Nuclear mitotic apparatus protein 1 (Numa1), Mus musculus (entries 1 to 266 of 533)

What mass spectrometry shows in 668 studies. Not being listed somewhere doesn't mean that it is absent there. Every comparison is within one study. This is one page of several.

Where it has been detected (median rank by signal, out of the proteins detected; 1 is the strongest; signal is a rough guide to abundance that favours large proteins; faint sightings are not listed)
  hematopoietic stem cells [rank 15 of 1500 (3 studies, 12 to 220)]
  MH22a cells [rank 32 of 6300 (1 study)]
  colon epithelium (Mus musculus with Citrobacter rodentium) [rank 36 of 6300 (1 study)]
  induced regulatory T cells [rank 28 of 3800 (1 study)]
  alveolar type 2 cells [rank 43 of 3700 (1 study)]
  Hoxb8-FL cells [rank 39 of 2600 (1 study)]
  dorsal root ganglion macrophages [rank 37 of 1900 (1 study)]
  forebrain [rank 80 of 7600 (1 study)]
  embryo head [rank 81 of 7400 (1 study)]
  ML-1 cells [rank 82 of 7000 (1 study)]
  B16-F10 cells [rank 85 of 7400 (1 study)]
  spermatogonia [rank 76 of 5900 (2 studies, 57 to 96)]
  lymph node T cells [rank 92 of 7000 (1 study)]
  B cells [rank 89 of 6000 (3 studies, 60 to 100)]
  pancreatic cancer cells [rank 110 of 7100 (1 study)]
  spinal cord stem cell cultures [rank 89 of 4900 (1 study)]
  glomerular endothelial cells [rank 83 of 4000 (1 study)]
  E0771 cells [rank 110 of 6000 (1 study)]
  spermatocytes [rank 120 of 7000 (1 study)]
  naive CD4+ T cells [rank 73 of 2300 (2 studies, 15 to 130)]
  spleen B cells [rank 120 of 5900 (2 studies, 100 to 130)]
  LLC cells [rank 120 of 5500 (1 study)]
  KP-1 cells [rank 98 of 3600 (1 study)]
  blood basophils [rank 99 of 3700 (1 study)]
  B16 cells [rank 120 of 5600 (1 study)]
  Th2 cells [rank 150 of 7200 (2 studies, 72 to 230)]
  T cells [rank 130 of 5100 (4 studies, 63 to 1100)]
  blood progenitor cells [rank 170 of 8300 (1 study)]
  blood myeloid cells [rank 150 of 6000 (1 study)]
  peritoneal mast cells [rank 140 of 4700 (1 study)]
  kidney medullary cells [rank 130 of 4200 (1 study)]
  fibroblasts [rank 170 of 6400 (2 studies, 120 to 220)]
  bone marrow pro/pre-B cells [rank 150 of 4200 (1 study)]
  mesangial cells [rank 140 of 3500 (1 study)]
  liver endothelial cells [rank 150 of 4100 (1 study)]
  naive CD8+ T cells [rank 160 of 4700 (2 studies, 110 to 220)]
  peritoneal exudate cells [rank 170 of 4700 (1 study)]
  spinal cord neural stem cells [rank 180 of 5400 (1 study)]
  CD4+ T cells [rank 200 of 6100 (9 studies, middle half 120 to 450)]
  glomeruli [rank 260 of 9700 (1 study)]
  preMegE bone marrow progenitors [rank 170 of 4200 (1 study)]
  intestinal epithelial cells [rank 240 of 7300 (1 study)]
  AML cells [rank 210 of 5600 (1 study)]
  NSC-34 cells [rank 230 of 6300 (1 study)]
  CLU177 cells [rank 190 of 4100 (1 study)]
  EpH4 cells [rank 130 of 1800 (1 study)]
  anterior presomitic mesoderm [rank 290 of 7500 (1 study)]
  posterior presomitic mesoderm [rank 290 of 7400 (1 study)]
  muscle satellite cells [rank 180 of 2700 (1 study)]
  splenic CD4+ T cells [rank 140 of 1700 (1 study)]
  cortical thymic epithelial cells [rank 190 of 2900 (1 study)]
  Y1 cells [rank 200 of 3400 (1 study)]
  lung neutrophils [rank 220 of 4000 (2 studies, 150 to 300)]
  diaphragm [rank 290 of 6100 (1 study)]
  somites [rank 320 of 7500 (1 study)]
  neocortex [rank 280 of 5100 (1 study)]
  liver sinusoidal endothelial cells [rank 310 of 6500 (1 study)]
  activated splenocytes [rank 280 of 5000 (1 study)]
  hepatoma cells [rank 380 of 8600 (1 study)]
  activated B cells [rank 370 of 7800 (2 studies, 340 to 400)]
  N9 microglia [rank 340 of 6300 (1 study)]
  head [rank 320 of 5800 (1 study)]
  preCFU-E bone marrow progenitors [rank 290 of 4400 (1 study)]
  ovary [rank 360 of 6900 (2 studies, 220 to 500)]
  lineage-negative bone marrow cells [rank 280 of 4000 (1 study)]
  dentate gyrus granule cell layer [rank 270 of 3700 (1 study)]
  cytotoxic T cells [rank 360 of 6600 (5 studies, 300 to 460)]
  bone marrow monocytes [rank 290 of 4100 (1 study)]
  colon epithelial cells [rank 310 of 4700 (5 studies, 97 to 440)]
  LM3 cells [rank 360 of 5800 (1 study)]
  microglia [rank 370 of 6300 (7 studies, 97 to 1800)]
  skin fibroblasts [rank 350 of 5400 (1 study)]
  lung tumor [rank 330 of 5000 (2 studies, 78 to 590)]
  femur [rank 380 of 6200 (1 study)]
  bone marrow inflammatory monocytes [rank 390 of 6700 (1 study)]
  iKras PDAC cells [rank 350 of 5100 (1 study)]
  podocytes [rank 360 of 5500 (2 studies, 240 to 490)]
  MutuDC cells [rank 390 of 6400 (1 study)]
  T-cell blasts [rank 320 of 4100 (1 study)]
  NIH-3T3 cells [rank 350 of 4900 (7 studies, 270 to 1400)]
  bone marrow neutrophils [rank 320 of 4000 (3 studies, 200 to 620)]
  intestinal organoids [rank 320 of 3600 (2 studies, 250 to 400)]
  AML12 cells [rank 350 of 4100 (3 studies, 130 to 1200)]
  inhibitory forebrain neurons [rank 350 of 3800 (1 study)]
  gastric epithelial cells [rank 380 of 4400 (1 study)]
  heart endothelial cells [rank 170 of 820 (1 study)]
  trachea [rank 220 of 1300 (1 study)]
  Th17 cells [rank 410 of 4600 (2 studies, 62 to 760)]
  cortical astrocytes [rank 490 of 6500 (1 study)]
  KPK cells [rank 370 of 3700 (1 study)]
  CGR8 cells [rank 480 of 6000 (1 study)]
  pelvis [rank 500 of 6100 (1 study)]
  forearm bone [rank 520 of 6400 (1 study)]
  Hoxb8 progenitor cells [rank 450 of 4800 (1 study)]
  RAW264.7 cells (Mus musculus with Streptococcus suis) [rank 340 of 2800 (1 study)]
  sublingual gland [rank 410 of 3900 (1 study)]
  lung fibroblasts [rank 550 of 7100 (1 study)]
  NCU10K cells [rank 400 of 3600 (1 study)]
  lung endothelial cells [rank 200 of 900 (1 study)]
  cortical cultures [rank 350 of 2700 (2 studies, 180 to 520)]
  CD8+ T cells [rank 550 of 6500 (15 studies, middle half 400 to 890)]
  preosteoclasts [rank 520 of 5600 (1 study)]
  tail tendon [rank 340 of 2300 (1 study)]
  back skin [rank 440 of 3600 (1 study)]
  fetal liver HSPCs [rank 450 of 3800 (1 study)]
  gastruloids [rank 520 of 5000 (1 study)]
  osteoclasts [rank 430 of 3400 (1 study)]
  proximal colon [rank 580 of 5900 (1 study)]
  cortical cultures (Mus musculus with Human alphaherpesvirus 1) [rank 500 of 4100 (1 study)]
  dendritic cells [rank 180 of 560 (1 study)]
  muscle stem cells [rank 650 of 6900 (1 study)]
  marginal zone B cells [rank 560 of 4900 (1 study)]
  splenic marginal zone B cells [rank 560 of 4900 (1 study)]
  alveolar macrophages [rank 520 of 4000 (1 study)]
  Ba/F3 cells [rank 580 of 4900 (3 studies, 420 to 610)]
  hepatocellular carcinoma tumor [rank 280 of 1100 (1 study)]
  LSK hematopoietic stem and progenitor cells [rank 340 of 1500 (1 study)]
  spinal cord macrophages [rank 800 of 8400 (1 study)]
  Hoxb8-derived neutrophils [rank 550 of 3900 (1 study)]
  spleen [rank 720 of 6600 (11 studies, middle half 280 to 1000)]
  ileum [rank 560 of 3800 (2 studies, 480 to 640)]
  distal colon [rank 710 of 6000 (1 study)]
  lung adenocarcinoma cells [rank 680 of 5500 (1 study)]
  spleen T cells [rank 540 of 3300 (1 study)]
  RAW264.7 cells [rank 660 of 4900 (5 studies, 150 to 1300)]
  aortic arch [rank 400 of 1700 (1 study)]
  intestinal crypts [rank 600 of 3800 (2 studies, 340 to 870)]
  embryonic stem cells [rank 690 of 5000 (23 studies, middle half 420 to 1100)]
  submandibular gland [rank 620 of 3900 (1 study)]
  kidney glomerulus [rank 950 of 8800 (1 study)]
  immortalized macrophages [rank 600 of 3400 (2 studies, 400 to 800)]
  reprogrammed hepatocytes [rank 640 of 3800 (1 study)]
  cerebral microvessels [rank 500 of 2300 (1 study)]
  abscess interface (Mus musculus with Staphylococcus aureus) [rank 490 of 2200 (1 study)]
  natural killer cells [rank 710 of 4600 (2 studies, 330 to 1100)]
  immortalized bone marrow-derived macrophages [rank 700 of 4400 (5 studies, 520 to 1100)]
  mIMCD-3 cells [rank 760 of 5100 (2 studies, 180 to 1300)]
  MIN6 cells [rank 800 of 5600 (2 studies, 560 to 1000)]
  cardiac outflow tract [rank 850 of 6200 (1 study)]
  γδT17 cells [rank 840 of 6100 (1 study)]
  splenic red pulp macrophages [rank 880 of 6400 (1 study)]
  pre-B cells [rank 610 of 3000 (2 studies, 420 to 800)]
  skeletal muscle endothelial cells [rank 320 of 810 (1 study)]
  lung [rank 820 of 5400 (20 studies, middle half 450 to 1100)]
  J774A.1 cells [rank 860 of 5900 (1 study)]
  paw skin [rank 940 of 6900 (2 studies, 440 to 1400)]
  thalamus [rank 1100 of 8800 (1 study)]
  mast cells [rank 940 of 6600 (1 study)]
  forepaw [rank 680 of 3500 (1 study)]
  round spermatids [rank 920 of 6100 (2 studies, 220 to 1600)]
  thymus [rank 1000 of 7900 (2 studies, 810 to 1300)]
  embryonic fibroblasts [rank 780 of 4400 (23 studies, middle half 430 to 1300)]
  cecal submucosal edema [rank 540 of 2100 (1 study)]
  lung tumor-derived cells [rank 510 of 1800 (1 study)]
  kidney abscess (Mus musculus with Staphylococcus aureus) [rank 550 of 2100 (1 study)]
  primary neurons [rank 1200 of 9200 (1 study)]
  kidney cortex [rank 520 of 1800 (1 study)]
  cortical projection neurons [rank 470 of 1400 (1 study)]
  hematopoietic progenitor cells [rank 1000 of 6600 (1 study)]
  GT1-7 cells [rank 820 of 4200 (1 study)]
  neural stem cells [rank 760 of 3600 (4 studies, 82 to 2200)]
  calvaria [rank 860 of 4600 (1 study)]
  forebrain excitatory neurons [rank 870 of 4700 (1 study)]
  bone marrow-derived macrophages [rank 900 of 5100 (11 studies, middle half 280 to 1400)]
  intestine [rank 1000 of 6000 (4 studies, 270 to 1500)]
  CT26 cells [rank 590 of 2100 (1 study)]
  cochlea [rank 470 of 1300 (1 study)]
  pancreatic epithelial cells [rank 960 of 5400 (1 study)]
  bone marrow [rank 880 of 4400 (4 studies, 260 to 1200)]
  intestinal crypt (Paneth cell-enriched) [rank 430 of 1000 (1 study)]
  macrophages [rank 1000 of 5500 (2 studies, 880 to 1100)]
  heart left ventricle [rank 950 of 4600 (4 studies, 280 to 1800)]
  blastocyst [rank 940 of 4300 (4 studies, 340 to 1100)]
  tendon [rank 780 of 3000 (2 studies, 330 to 1200)]
  BMA3.1A7 cells [rank 1100 of 5500 (1 study)]
  RIL-175 cells [rank 630 of 1900 (1 study)]
  MEF cells [rank 1000 of 5100 (1 study)]
  testis [rank 1100 of 5200 (9 studies, middle half 300 to 1200)]
  retina [rank 990 of 4500 (11 studies, middle half 640 to 1700)]
  pancreatic islets [rank 1100 of 5700 (6 studies, 370 to 2100)]
  pluripotent stem cells [rank 1300 of 7000 (1 study)]
  TtT/GF cells [rank 670 of 2000 (1 study)]
  large intestine [rank 1300 of 7300 (1 study)]
  small intestine [rank 1200 of 6000 (2 studies, 1200 to 1300)]
  neural retina [rank 1200 of 6200 (2 studies, 670 to 1800)]
  bEnd.3 cells [rank 1100 of 5300 (2 studies, 400 to 1900)]
  neuroblastoma tumor [rank 1400 of 8200 (2 studies, 1100 to 1800)]
  small cell lung cancer cells [rank 1200 of 5700 (1 study)]
  kidney [rank 1200 of 5200 (24 studies, middle half 830 to 1700)]
  hippocampal CA pyramidal cell layer [rank 990 of 3800 (1 study)]
  glomerulus [rank 1000 of 4100 (4 studies, 280 to 1100)]
  brain endothelial cells [rank 1000 of 3700 (6 studies, 220 to 2200)]
  primary myoblasts [rank 1200 of 5000 (2 studies, 230 to 2100)]
  cornea [rank 550 of 1100 (1 study)]
  stomach [rank 1500 of 7700 (3 studies, 1200 to 2100)]
  jejunum [rank 1200 of 5400 (3 studies, 1100 to 1900)]
  epididymal white adipose tissue [rank 1300 of 5500 (4 studies, 350 to 2100)]
  oocytes [rank 1000 of 3500 (2 studies, 790 to 1300)]
  dorsal root ganglion [rank 1600 of 7900 (3 studies, 240 to 2100)]
  IMG microglial cells [rank 1500 of 7700 (2 studies, 820 to 2300)]
  cultured microglia [rank 1500 of 7000 (1 study)]
  colon [rank 1000 of 3300 (12 studies, middle half 870 to 1200)]
  colonic mucus [rank 690 of 1500 (1 study)]
  tenocytes [rank 1400 of 6200 (1 study)]
  mini-oocytes [rank 1400 of 6000 (1 study)]
  peritoneal macrophages [rank 1500 of 6800 (1 study)]
  muscle [rank 1100 of 3500 (2 studies, 900 to 1200)]
  embryo [rank 1300 of 5400 (2 studies, 320 to 2400)]
  retinal progenitor cells [rank 1300 of 4700 (1 study)]
  BV-2 cells [rank 1500 of 6100 (4 studies, 590 to 2400)]
  mammary xenograft tumor (Homo sapiens with Mus musculus) [rank 1700 of 8100 (1 study)]
  astrocytes [rank 1600 of 6800 (2 studies, 630 to 2500)]
  skin [rank 980 of 2700 (3 studies, 380 to 1300)]
  small intestine epithelium [rank 1200 of 4200 (2 studies, 910 to 1600)]
  C2C12 cells [rank 1500 of 6100 (2 studies, 1200 to 1700)]
  bone marrow-derived dendritic cells [rank 1000 of 2900 (2 studies, 880 to 1200)]
  lacrimal gland [rank 730 of 1500 (1 study)]
  aorta [rank 1200 of 4000 (4 studies, 1000 to 1400)]
  gonadal adipose tissue [rank 1500 of 6400 (1 study)]
  cortical neurons [rank 1500 of 6000 (5 studies, 340 to 2600)]
  subcutaneous white adipose tissue [rank 1500 of 6100 (3 studies, 1300 to 3000)]
  Neuro-2a cells [rank 1600 of 6900 (3 studies, 370 to 4800)]
  pancreas [rank 1700 of 7000 (3 studies, 350 to 1700)]
  Hepa 1-6 cells [rank 1700 of 7800 (1 study)]
  thoracic aorta [rank 1800 of 7900 (1 study)]
  Pfa1 cells [rank 1300 of 4100 (1 study)]
  Paneth cells (Mus musculus with Salmonella enterica) [rank 1400 of 4600 (1 study)]
  cerebral cortex [rank 1400 of 5000 (7 studies, 290 to 2500)]
  Paneth cells [rank 1400 of 4600 (1 study)]
  circle of Willis [rank 1300 of 4000 (1 study)]
  Hoxb8-derived macrophages [rank 1500 of 5100 (2 studies, 1100 to 1900)]
  pericytes [rank 1500 of 5000 (1 study)]
  liver [rank 1500 of 5200 (68 studies, middle half 900 to 2400)]
  lens [rank 1200 of 3100 (2 studies, 930 to 1500)]
  neural progenitor cells [rank 1000 of 2400 (3 studies, 280 to 1100)]
  nucleus pulposus [rank 1400 of 4300 (1 study)]
  C2C12 myotubes [rank 1600 of 5400 (2 studies, 1500 to 1700)]
  liver-recruited macrophages [rank 1500 of 4600 (1 study)]
  monocytic MDSCs [rank 980 of 1900 (1 study)]
  olfactory bulb [rank 1600 of 5200 (2 studies, 820 to 2500)]
  subcutaneous adipose tissue [rank 1800 of 6200 (2 studies, 1400 to 2200)]
  hepatocytes [rank 1700 of 5300 (4 studies, 780 to 2300)]
  visceral adipose tissue [rank 1800 of 6300 (2 studies, 1300 to 2400)]
  kidney (Mus musculus with Mouse kidney parvovirus) [rank 1100 of 2100 (1 study)]
  bone marrow-derived dendritic cells (Mus musculus with Murine coronavirus) [rank 1200 of 2600 (1 study)]
  mammary tumor cells [rank 1200 of 2800 (2 studies, 510 to 1900)]
  prefrontal cortex [rank 1800 of 5600 (4 studies, 940 to 2100)]
  pulmonary artery smooth muscle cells [rank 1100 of 2200 (1 study)]
  3T3-L1 adipocytes [rank 1300 of 3000 (1 study)]
  sciatic nerve [rank 2000 of 6700 (4 studies, 1400 to 3000)]
  cerebellum [rank 1600 of 4500 (10 studies, middle half 1400 to 2000)]
  right atrium [rank 1800 of 5500 (2 studies, 1100 to 2500)]
  heart [rank 1600 of 4200 (23 studies, middle half 880 to 2000)]
  type II pneumocytes [rank 990 of 1600 (1 study)]
  kidney tubules [rank 1900 of 6100 (2 studies, 1600 to 2300)]
  embryonic cerebral cortex [rank 2000 of 6200 (2 studies, 1300 to 2600)]
  lymph node fibroblastic reticular cells [rank 1300 of 2800 (1 study)]
  brown adipose tissue [rank 1700 of 4600 (9 studies, middle half 1300 to 2400)]
  activated T cells [rank 1200 of 2300 (1 study)]
  cardiomyocytes [rank 2000 of 5800 (2 studies, 740 to 3200)]
  left ventricle [rank 1800 of 4800 (5 studies, 1200 to 2700)]
  quadriceps muscle [rank 1700 of 4200 (2 studies, 1300 to 2100)]
  left atrium [rank 2000 of 5300 (2 studies, 1200 to 2700)]
  Purkinje cells [rank 1400 of 2600 (1 study)]
  brain [rank 2100 of 5800 (33 studies, middle half 1200 to 3200)]
  cancer-associated fibroblasts [rank 2100 of 5500 (1 study)]